## 8-Geranylumbelliferone

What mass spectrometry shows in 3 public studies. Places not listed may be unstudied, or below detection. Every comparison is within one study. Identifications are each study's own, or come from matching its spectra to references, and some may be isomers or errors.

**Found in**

fruit peel (Citrus paradisi)  1 study
several tissues (Citrus trifoliata)  1 study
fruit peel (Citrus x meyeri)  1 study